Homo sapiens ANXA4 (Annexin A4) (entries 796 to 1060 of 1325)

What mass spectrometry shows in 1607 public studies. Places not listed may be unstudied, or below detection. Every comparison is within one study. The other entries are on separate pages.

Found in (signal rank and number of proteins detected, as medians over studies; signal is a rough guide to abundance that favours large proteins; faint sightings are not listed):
  patient-derived glioblastoma cells | #2000 of 4100 (1 study)
  NCI-H929 cells | #2800 of 8500 (1 study)
  mature monocyte-derived dendritic cells | #1900 of 3800 (1 study)
  blood | #1800 of 3400 (1 study)
  stem cell-derived cerebral organoids | #2300 of 5600 (1 study)
  cerebellum | #1900 of 3700 (3 studies, 1800 to 2300)
  SUP-T1 cells | #1600 of 2700 (2 studies, 1200 to 2100)
  TIG-3 cells | #2600 of 6700 (1 study)
  PEER cells | #1900 of 3400 (1 study)
  T-REx-293 cells | #2700 of 7100 (2 studies, 1800 to 3600)
  P12-ICHIKAWA cells | #1900 of 3300 (1 study)
  HPB-ALL cells | #1800 of 3200 (1 study)
  diffuse intrinsic pontine glioma cells | #1900 of 3300 (1 study)
  embryonic stem cells | #2900 of 8100 (2 studies, 2700 to 3200)
  LN-18 cells | #1600 of 2300 (1 study)
  iPS cells | #2200 of 4300 (3 studies, 2000 to 2600)
  NCI-H660 cells | #3200 of 9500 (1 study)
  WaGa cells (Homo sapiens with Merkel cell polyomavirus) | #2200 of 4200 (1 study)
  NCH82 cells | #1700 of 2600 (1 study)
  143B cells | #2300 of 4500 (1 study)
  glioblastoma tumor | #1900 of 3100 (1 study)
  premotor cortex | #2100 of 3700 (1 study)
  temporal lobe | #2100 of 3800 (1 study)
  WPMY-1 cells | #1900 of 3100 (1 study)
  induced pluripotent stem cells | #3100 of 7800 (13 studies, middle half 2500 to 3300)
  CuFi-5 cells | #2100 of 3700 (1 study)
  Flp-In 293 cells | #3100 of 7700 (1 study)
  iPSC-derived cardiac cells | #2900 of 6800 (1 study)
  MDA-MB-415 cells | #2300 of 4000 (1 study)
  LM2 cells | #3100 of 7400 (1 study)
  SF188 cells | #1900 of 2800 (1 study)
  iPSC-derived cortical neurons | #2700 of 5500 (2 studies, 2600 to 2800)
  motor cortex | #2100 of 3000 (1 study)
  Purkinje cells | #2200 of 3400 (1 study)
  differentiated neural progenitor cells | #2900 of 5900 (1 study)
  occipital cortex | #2400 of 3800 (1 study)
  Expi293F cells | #2200 of 3400 (1 study)
  MAST109 cells | #3600 of 8700 (1 study)
  iPSC-derived podocytes | #2300 of 3400 (1 study)
  NT2-D1 cells | #2800 of 4800 (1 study)
  OV81.2 cells | #3400 of 7200 (1 study)
  lymphoma cell lines | #4000 of 9100 (1 study)
  HEK293T cells (Homo sapiens with Severe acute respiratory syndrome coronavirus 2) | #3000 of 5200 (1 study)
  KG-1a cells | #3200 of 6000 (1 study)
  COR-L24 cells | #3900 of 8500 (1 study)
  temporal cortex | #3100 of 5300 (1 study)
  iPSC-derived midbrain progenitor cells | #3500 of 6700 (1 study)
  H9 embryonic stem cells | #3000 of 4600 (1 study)
  SK-N-BE(2) cells | #3700 of 6000 (1 study)
  hippocampal graft (Homo sapiens with Mus musculus) | #4400 of 7600 (1 study)
  telencephalic organoids | #3900 of 5900 (1 study)
  iPSC-derived neural cells | #4800 of 8300 (1 study)

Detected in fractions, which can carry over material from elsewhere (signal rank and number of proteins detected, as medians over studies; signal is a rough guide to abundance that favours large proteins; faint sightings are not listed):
  COLO 205 cells, extracellular vesicles | #15 of 2100 (1 study)
  aortic valve, extracellular vesicles | #12 of 900 (1 study)
  appendix, lysosome-enriched fraction | #20 of 2100 (1 study)
  lung, extracellular vesicles | #21 of 1800 (1 study)
  carotid atherosclerotic plaque, extracellular vesicles | #24 of 980 (2 studies, 20 to 27)
  HT-29 cells, extracellular vesicles | #40 of 2300 (1 study)
  cerebrospinal fluid, extracellular vesicles | #20 of 470 (1 study)
  amniotic fluid, extracellular vesicles | #54 of 3400 (3 studies, 34 to 65)
  Caco-2 cells, extracellular vesicles | #42 of 1700 (1 study)
  MOLM-13 cells, mitochondria | #47 of 2100 (1 study)
  skin, amyloid fibril extract | #46 of 1900 (1 study)
  dermal fibroblasts, microfibrils | #18 of 270 (1 study)
  HepG2 cells, mitochondria | #59 of 1700 (1 study)
  lung, soluble fraction | #86 of 2300 (1 study)
  MIHA cells, extracellular vesicles | #78 of 1800 (1 study)
  C91/PL cells, virions (Homo sapiens with Human T-lymphotropic virus 1) | #86 of 2100 (1 study)
  natural killer cells, extracellular vesicles | #56 of 700 (1 study)
  MCF-7 cells, extracellular vesicles | #84 of 1500 (2 studies, 77 to 91)
  metastatic melanoma tissue, extracellular vesicles | #180 of 6000 (1 study)
  stromal vascular fraction, extracellular vesicles | #46 of 390 (1 study)
  bronchoalveolar lavage fluid, depleted of abundant proteins | #82 of 1200 (2 studies, 66 to 99)
  MT-2 cells, extracellular vesicles (Homo sapiens with human T-lymphotropic virus 1) | #57 of 570 (1 study)
  LoVo cells, extracellular vesicles | #110 of 2000 (1 study)
  palmar fascia, culture medium | #29 of 140 (1 study)
  iPSC-derived astrocytes, extracellular vesicles | #150 of 3600 (1 study)
  A549 cells, cytosol | #36 of 210 (1 study)
  gastric mucus, mucus | #78 of 970 (1 study)
  PLB-985 cells, extracellular vesicles (Homo sapiens with Aspergillus fumigatus) | #98 of 1500 (1 study)
  seminal plasma, extracellular vesicles | #120 of 2200 (1 study)
  HUVEC, extracellular vesicles (Homo sapiens with Zika virus) | #65 of 660 (1 study)
  liver, microsomes | #170 of 3800 (1 study)
  PLB-985 cells, extracellular vesicles | #110 of 1500 (1 study)
  pancreatic cancer cell lines, cell surface | #160 of 3600 (1 study)
  AGS cells, extracellular vesicles (Homo sapiens with Helicobacter pylori) | #110 of 1600 (1 study)
  Caco-2 cells, membranes | #150 of 2600 (1 study)
  breast adipose tissue, extracellular vesicles | #140 of 2300 (1 study)
  HCT116 cells, extracellular vesicles | #140 of 1800 (1 study)
  bronchial epithelial cells, mucus | #200 of 4000 (1 study)
  ARPE-19 cells, extracellular vesicles | #130 of 1700 (1 study)
  engineered vascular tissue, soluble extract | #290 of 8100 (1 study)
  HBEC34-KT cells, culture medium | #230 of 5000 (1 study)
  skin, cellular extract | #130 of 1500 (1 study)
  neutrophils, cytosol | #110 of 980 (2 studies, 82 to 130)
  regulatory T cells, extracellular vesicles | #98 of 840 (1 study)
  kidney tubulointerstitium, cellular fraction | #150 of 2000 (1 study)
  vascular smooth muscle cells, extracellular vesicles | #210 of 3900 (1 study)
  SiHa cells, cytoplasm | #160 of 2200 (1 study)
  retina, RIPA buffer extract | #240 of 4600 (1 study)
  adipocytes, extracellular vesicles | #110 of 920 (1 study)
  engineered vascular tissue, ECM-enriched extract (guanidine) | #320 of 7800 (1 study)
  white matter, extracellular vesicles | #210 of 3500 (1 study)
  A549 cells, cytosol (Homo sapiens with Influenza A virus) | #58 of 240 (1 study)
  Huh7 cells, cytoplasm | #280 of 5700 (1 study)
  dermis, salt-extractable matrix | #95 of 640 (1 study)
  glomerulus, cellular fraction | #180 of 2300 (1 study)
  HIPEC cells, extracellular vesicles (Homo sapiens with Human betaherpesvirus 5) | #180 of 2300 (1 study)
  skin fibroblasts, extracellular vesicles | #86 of 520 (1 study)
  liver, RIPA-soluble fraction | #180 of 2200 (1 study)
  SW480 cells, extracellular vesicles | #160 of 1600 (2 studies, 110 to 210)
  CD8+ T cells, extracellular vesicles | #95 of 580 (1 study)
  urine, extracellular vesicles | #120 of 960 (9 studies, middle half 85 to 140)
  placenta, extracellular matrix | #140 of 1100 (1 study)
  foreskin fibroblasts, cytoplasm | #320 of 5900 (1 study)
  nasal epithelial cells, mucus | #260 of 4000 (1 study)
  stomach, ultrafiltrate below 10 kDa | #170 of 1700 (1 study)
  AGS cells, extracellular vesicles | #160 of 1400 (1 study)
  IMR-90 cells, soluble fraction | #370 of 7100 (1 study)
  HIPEC cells, extracellular vesicles | #210 of 2200 (1 study)
  brain, extracellular vesicles | #220 of 2400 (2 studies, 170 to 260)
  iPSC-derived astrocytes, extracellular vesicles (Homo sapiens with JC polyomavirus) | #270 of 3600 (1 study)
  aorta, whole extract | #160 of 1200 (1 study)
  glioma cells, extracellular vesicles | #150 of 980 (1 study)
  Caco-2 cells, culture medium | #210 of 2000 (1 study)
  cerebral cortex, microvessels | #370 of 6100 (1 study)
  MDA-MB-231 cells, cytosol | #320 of 4200 (1 study)
  MCF10A cells, extracellular vesicles | #140 of 820 (4 studies, 40 to 300)
  pancreatic cancer cell lines, nucleus | #260 of 2800 (1 study)
  omentum, extracellular matrix | #140 of 730 (1 study)
  CD4+ T cells, extracellular vesicles | #160 of 1000 (1 study)
  LNCaP cells, extracellular vesicles | #320 of 3800 (1 study)
  brain microvascular endothelial cells, extracellular vesicles (Homo sapiens with Escherichia coli) | #180 of 1200 (1 study)
  fibroblasts, cytosol | #420 of 6100 (1 study)
  HCT116 cells, membranes | #300 of 3100 (2 studies, 210 to 390)
  MOLM-14 cells, extracellular vesicles | #300 of 2800 (1 study)
  MDA-MB-231 cells, extracellular vesicles | #240 of 1900 (4 studies, 60 to 500)
  liver, low-speed pellet | #340 of 3600 (1 study)
  brain microvessels, microvessels | #230 of 1600 (1 study)
  fibroblasts, cytosol (Homo sapiens with Murine respirovirus) | #430 of 5900 (1 study)
  MRC-5 cells, extracellular vesicles | #160 of 830 (1 study)
  saliva, extracellular vesicles | #190 of 1100 (1 study)
  3D bone model, culture medium | #270 of 2300 (1 study)
  OMM2.5 cells, extracellular vesicles | #230 of 1600 (1 study)
  retina, lysis buffer extract | #400 of 4400 (1 study)
  SK-OV-3 cells, extracellular vesicles | #210 of 1200 (1 study)
  16HBE14o- cells, extracellular vesicles | #210 of 1200 (1 study)
  LAPC-4 cells, extracellular vesicles | #460 of 5600 (1 study)
  A549 cells, late endosomes (Homo sapiens with Influenza A virus) | #530 of 7200 (1 study)
  myoblasts, membranes | #340 of 3000 (1 study)
  retinal pigment epithelium, mitochondria-enriched fraction | #400 of 4100 (1 study)
  HCT116 cells, cytoplasm | #320 of 2700 (1 study)
  keratinocytes, culture medium | #240 of 1400 (2 studies, 230 to 240)
  umbilical vein endothelial cells, mitochondria | #350 of 2900 (1 study)
  fibroblasts, mitochondria-enriched membranes | #360 of 3100 (1 study)
  DOK cells, migrasomes | #320 of 2300 (1 study)
  PANC-1 cells, extracellular vesicles | #330 of 2500 (1 study)
  aorta, anion exchange late peak | #230 of 1200 (1 study)
  786-O cells, extracellular vesicles | #180 of 690 (1 study)
  HEK293T cells, extracellular vesicles | #430 of 4200 (1 study)
  aortic valve, core matrisome extract | #180 of 740 (1 study)
  aorta, heparin cation exchange peak | #300 of 1900 (1 study)
  ascites, extracellular vesicles | #290 of 1600 (2 studies, 100 to 480)
  U2OS cells, mitochondria-enriched membranes | #450 of 3900 (1 study)
  brain microvascular endothelial cells, extracellular vesicles | #290 of 1500 (1 study)
  endothelial cells, extracellular vesicles | #250 of 1100 (1 study)
  MRC-5 cells, membranes | #400 of 2800 (1 study)
  virions (Human betaherpesvirus 5 with Homo sapiens) | #360 of 2300 (2 studies, 320 to 410)
  brain white matter, myelin | #520 of 4600 (1 study)
  MHCC97L cells, extracellular vesicles | #290 of 1500 (1 study)
  prefrontal cortex, large extracellular vesicles | #250 of 1100 (1 study)
  blood, depleted of abundant proteins | #210 of 710 (1 study)
  cardiac progenitor cells, extracellular vesicles | #280 of 1300 (1 study)
  monocyte-derived macrophages, cell surface | #240 of 890 (1 study)
  kidney organoids, extracellular matrix | #470 of 3500 (1 study)
  BJ fibroblasts, protein aggregates | #310 of 1500 (1 study)
  placental mesenchymal stromal cells, extracellular vesicles | #240 of 880 (1 study)
  aorta, anion exchange early peak | #280 of 1200 (1 study)
  PC-3 cells, extracellular vesicles | #260 of 1000 (3 studies, 95 to 460)
  THP-1 cells, culture medium | #360 of 2000 (1 study)
  MIA PaCa-2 cells, membranes | #400 of 2300 (1 study)
  MHCC97L cells, culture medium | #280 of 1100 (1 study)
  MCF7 cells, cytosol | #240 of 810 (1 study)
  A549 cells, early endosomes (Homo sapiens with Influenza A virus) | #750 of 7400 (1 study)
  umbilical vein endothelial cells, mitochondria (Homo sapiens with Acinetobacter baumannii) | #470 of 2600 (1 study)
  trophectoderm stem cells, extracellular vesicles | #440 of 2300 (1 study)
  SK-N-AS cells, plasma membrane | #620 of 4400 (1 study)
  MCF7 cells, membrane and organelle fraction | #400 of 1800 (1 study)
  RL95-2 cells, extracellular vesicles | #360 of 1400 (1 study)
  breast fibroblasts, extracellular vesicles | #330 of 1100 (1 study)
  AsPC-1 cells, culture medium | #370 of 1300 (1 study)
  kidney tubulointerstitium, extracellular matrix-enriched fraction | #420 of 1500 (1 study)
  virions (Zaire ebolavirus with Homo sapiens) | #630 of 3300 (1 study)
  BEAS-2B cells, cytoplasm | #690 of 3800 (1 study)
  KM12L4a cells, culture medium | #590 of 2700 (1 study)
  primary NK cells, extracellular vesicles | #470 of 1700 (1 study)
  SK-BR-3 cells, membranes | #570 of 2500 (1 study)
  HEK293 cells, soluble fraction | #770 of 4300 (1 study)
  angular gyrus, sarkosyl-insoluble fraction | #750 of 4000 (1 study)
  SUIT-2 cells, culture medium | #560 of 1900 (1 study)
  NCI-H358 cells in decellularized lung scaffold, extracellular matrix extract (Homo sapiens with Rattus norvegicus) | #750 of 3000 (1 study)
  ASC52telo cells, extracellular vesicles | #910 of 3700 (1 study)
  glioblastoma cells, mitochondria-associated membranes | #1400 of 7500 (1 study)
  cerebral cortex, synaptoneurosomes | #1200 of 5400 (1 study)
  spinal cord, synaptoneurosomes | #1200 of 5500 (1 study)
  Jurkat cells, extracellular vesicles | #1200 of 4600 (1 study)
  cancer-associated fibroblasts, culture medium | #1100 of 4100 (1 study)
  colorectal cancer organoids, culture medium | #1100 of 3700 (1 study)
  HEK293F cells, cytoplasm | #1400 of 5700 (1 study)
  rhabdomyosarcoma cells, membranes | #1300 of 4500 (1 study)
  HCT116 cells, nucleus | #1400 of 4700 (1 study)
  HEK293T cells, microsomes | #1700 of 6400 (1 study)
  IMR-90 cells, insoluble fraction | #1800 of 7300 (1 study)

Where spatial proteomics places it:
  cytosol (UniProt gives zymogen granule membrane) | U2OS cells, NCI-H1975 cells, Flp-In 293 cells, HFFF2 cells, HEK293 cells, SGBS adipocytes, SGBS preadipocytes, HaCaT cells, iPSC-CMs, CFBE41o- cells, A549 cells
  cytoplasm (UniProt gives zymogen granule membrane) | MRC-5 cells, fibroblasts, liver, HCT116 cells

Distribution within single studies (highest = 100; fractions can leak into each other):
  kidney cancer cell lines 100, biliary tract cancer cell lines 54, large intestine cancer cell lines 41, liver cancer cell lines 36, down to bone cancer cell lines 11
  CAL-51 cells 100, HCC1143 cells 76, HCC1419 cells 63, MCF7 cells 51, down to BT-20 cells 41
  hepatocytes 100, Kupffer cells 73, hepatic stellate cells 45, liver sinusoidal endothelial cells 14
  foreskin fibroblasts 100, induced pluripotent stem cells 9, embryoid bodies 9
  HT-29 cells 100, RKO cells 11, induced pluripotent stem cells 6
  foreskin fibroblasts 100, embryoid bodies 22, embryonic stem cells 17
  foreskin fibroblasts 100, embryoid bodies 62, embryonic stem cells 19
  A-498 cells 100, Caki-2 cells 79, ACHN cells 39, Caki-1 cells 37, down to ECRF24 cells 20
  BT-20 cells 100, MDA-MB-415 cells 2, T47D cells 1, MCF7 cells 1, down to HCC1937 cells 1
  THP-1 cells 100, ME-1 cells 77, SD-1 cells 51, MV4-11 cells 48, down to KG-1 cells 1
  COG-LL-356h cells 100, TALL-104 cells 98, CCRF-SB cells 92, LC4-1 cells 86, down to Jurkat cells 16
  ZR-75 cells extracellular vesicles 100, MCF7 cells extracellular vesicles 58, MDA-MB-231 cells extracellular vesicles 38, MDA-MB-453 cells extracellular vesicles 28
  SU.86.86 cells 100, TT cells 76, KYSE-270 cells 72, COR-L24 cells 10
  AsPC-1 cells 100, Hs 766T cells 9, PL45 cells 8, MIA PaCa-2 cells 4
  foreskin fibroblasts 100, 2102Ep cells 10, embryonic stem cells 2
  Caco-2 cells membranes 100, SK-BR-3 cells membranes 29
  NUGC cells 100, MKN cells 12, HFE cells 1
  HUVEC 100, iPSC-derived endothelial cells 31, induced pluripotent stem cells 5
  fractions of trophectoderm stem cells: extracellular vesicles 100, whole 37
  CAL-33 cells 100, SK-N-AS cells 22, Jurkat cells 15, HEK293T cells 8
  stromal vascular fraction 100, white adipose tissue 40, adipocytes 22
  RPE1 cells 100, HCT116 cells 94, U2OS cells 77, HEK293T cells 26
  PLC/PRF/5 cells 100, HuH-6 cells 41, Huh7 cells 41, Hep3B cells 38, down to PH5CH hepatocytes 4
  NCI-H2030 cells 100, MCF7 cells 99, NCI-H1975 cells 75, A431 cells 74, down to K562 cells 13
  AsPC-1 cells 100, Panc 10.05 cells 16, SW1990 cells 14, PANC-1 cells 13, down to MIA PaCa-2 cells 5
  A549 cells 100, GAMG cells 19, HepG2 cells 19, RKO cells 5, down to K562 cells 1
  PLC/PRF/5 cells 100, Huh-6 cells 41, Huh7 cells 41, Hep3B cells 38, down to PH5CH-LTm cells 3
  astrocytes 100, GIN31 cells 58, GIN8 cells 28
  astrocytes membranes 100, GIN31 cells membranes 86, GIN8 cells membranes 54, GIN28 cells membranes 20
  PANC-1 cells 100, PANC-1 and stellate cell co-culture 90, pancreatic stellate cells 33
  SK-OV-3 cells 100, IGROV1 cells 45, JHOC-5 cells 25, KURAMOCHI cells 17, down to A2780 cells 2
  gastric tumor tissue 100, gastric tumor stroma 16, gastric tumor tissue immune cells 9
  fractions of DiFi cells: extracellular vesicles 100, heavy extracellular vesicles 51, non-vesicular fraction 25
  NOMO-1 cells 100, K562 cells 21, MOLM-16 cells 6
  terminal ileum 100, distal colon 36, proximal colon 34
  fractions of HEK293T cells: whole 100, microsomes 85, REEP5-positive ER membrane vesicles 46
  fractions of aorta: whole extract 100, anion exchange late peak 43, anion exchange early peak 38
  fractions of aorta: whole extract 100, heparin cation exchange peak 33, anion exchange late peak 30
  fractions of MDA-MB-231 cells: small extracellular vesicles 100, motile vesicles 48, large extracellular vesicles 45, blebbisomes 30

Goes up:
  6 Gy irradiation (48 h) vs untreated, in PBRM1 knockout cells — human 1BR3-hTERT immortalized fibroblasts — 1.4x (n=2)
  gefitinib (48 h) vs untreated, both with control siRNA — human A431 epidermoid carcinoma cells — 1.3x (n=3)
  RTCB knockout vs non-targeting control, both pre-treated with interferon alpha — human A549 lung adenocarcinoma cells pre-treated with interferon alpha — 1.6x (n=4)
  SARS-CoV-2 infection (24 h) vs mock — human A549-ACE2 cells — 1.5x (n=4)
  doxycycline-induced EWSR1-FLI1 knockdown vs untreated — human A673 Ewing sarcoma cells with doxycycline-inducible EWSR1-FLI1 shRNA — 2.2x (n=3)
  adrenocortical tumour vs normal adrenal tissue — adrenal gland tissue from children — 1.8x (n=32)
  Alzheimer's disease vs age-matched controls — angular gyrus of human brain, sarkosyl-insoluble fraction — 1.6x (n=44)
  RS-35d (20 µM, 24 h) vs DMSO vehicle — human BxPC-3 pancreatic ductal adenocarcinoma cells — 3.2x (n=3)
  SARS-CoV-2 infection (24 h) vs mock — human Calu-3 cells — 2.1x (n=3)
  hESC-macrophage engraftment vs no macrophages, day 3 — engineered cardiac microtissues from human embryonic stem cell-derived cardiomyocytes and fibroblasts — 1.5x (n=7)
  TWS119 (7 µmol/L) vs DMSO — chronically stimulated human primary CD8+ T cells expanded in culture — 2x (n=3)